Targeted negative-mode metabolite panel of quadriceps muscle from 3-month-old male C57BL/6N mice

Quadriceps muscle was dissected from young adult male C57BL/6NCrl mice and snap-frozen. Polar metabolites were extracted in cold methanol and measured against a fixed compound library by targeted triple-quadrupole LC-MS/MS in negative ion mode. Some isomers cannot be separated and are reported together.

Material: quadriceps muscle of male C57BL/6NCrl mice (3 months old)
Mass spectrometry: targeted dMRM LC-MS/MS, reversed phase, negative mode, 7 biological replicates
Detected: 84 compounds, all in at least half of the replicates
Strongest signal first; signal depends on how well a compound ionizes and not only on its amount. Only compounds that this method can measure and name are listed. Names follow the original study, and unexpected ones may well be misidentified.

Glycerol 3-phosphate; Malic acid; Taurine; Glutathione; Succinic acid; dGTP or ATP; NAD+; Glutamic acid; IMP; Creatine; Citric acid or Isocitric acid; Lactic acid; Aspartic acid; Glutathione disulfide; Citramalic acid or 2-Hydroxyglutaric acid; Pantothenic acid; AMP or dGMP; 2-Phosphoglyceric acid; Phenylalanine; ITP; Uric acid; Aconitic acid; UTP.
Dihydroxyacetone phosphate; Phosphoenolpyruvic acid; Fructose 1,6-bisphosphate; Tyrosine; 3-Hydroxybutyric acid; Tryptophan; 2-Oxoglutaric acid; Methionine; Malonic acid; Glutamine; Pyruvic acid; dGDP or ADP; NADH; Salicyluric acid; Carnitine; Glyceric acid; trans-4-Hydroxyproline; Threonine; 5'-Methylthioadenosine; Serine; dTDP; N-Acetylglucosamine 6-phosphate or N-Acetylglucosamine 1-phosphate; Allantoin.
3-Methylpyruvic acid; 4-Pyridoxic acid; Arginine; S-Adenosylhomocysteine; Orotic acid; Creatinine; Histidine; Sphinganine; Citrulline; Salicylic acid; Maleic acid; cAMP; CTP; 2-Aminoadipic acid; Pyridoxal 5'-phosphate; 4-Hydroxyphenylpyruvic acid; gamma-Glutamylcysteine; 4-Hydroxybenzoic acid; FAD; 2,3-Dihydroxybenzoic acid; Phosphocreatine; Adipic acid or Methylglutaric acid or 2,2-Dimethylsuccinic acid; Mannose or Sorbose.
Adenine; Thiamine; Asparagine; Shikimic acid; IDP; Deoxyuridine; 2-Deoxyribose; NADP+; Riboflavin; GTP; Proline; Leucine or Isoleucine; Argininosuccinic acid; 2,3-Dihydroxyisovaleric acid; Kynurenine.

Glycerol 3-phosphate, ATP, IMP, lactate and glycolytic intermediates such as 2-phosphoglycerate, phosphoenolpyruvate and fructose 1,6-bisphosphate are prominent, which fits glycolytic skeletal muscle. Phosphocreatine responds poorly in negative mode, so its low rank understates how abundant it is in muscle. Glutamine is similarly underrepresented. Ranks follow instrument response and are not concentrations.